## Cupredoxin superfamily protein (At1g72230) in Arabidopsis thaliana

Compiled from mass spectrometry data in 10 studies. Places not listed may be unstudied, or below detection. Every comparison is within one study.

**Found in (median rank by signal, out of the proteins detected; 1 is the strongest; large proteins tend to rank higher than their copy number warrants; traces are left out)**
• root: no. 2700 of 7600 (3 studies, 1400 to 4300)
• seedling: no. 3300 of 5700 (4 studies, 2500 to 4100)

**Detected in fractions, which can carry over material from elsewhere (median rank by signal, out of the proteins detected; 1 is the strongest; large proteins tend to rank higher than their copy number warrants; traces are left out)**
• root, plasma membrane: no. 380 of 4800 (1 study)
• cultured cells, clathrin-coated vesicles: no. 570 of 3400 (1 study)

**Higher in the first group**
• Arabidopsis thaliana Col-0 plants; carbon starvation vs control with carbon: 2.1× (n=4)
• Arabidopsis thaliana Col-0 plants; nitrogen starvation vs control with nitrogen: 5.6× (n=4)
• Arabidopsis thaliana plants; nitrogen starvation vs control with nitrogen, in atg5 knockout: 2.9× (n=4)
• Arabidopsis thaliana plants; nitrogen starvation vs control with nitrogen, in atg7 knockout: 4.3× (n=4)
• Arabidopsis thaliana plants; nitrogen starvation vs control with nitrogen, in atg8 nine-gene mutant: 4.8× (n=4)

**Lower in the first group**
• leaves of mature rosette of Arabidopsis thaliana; ciaf1-1 mutant vs wild type Col-0: 1.7× (n=2)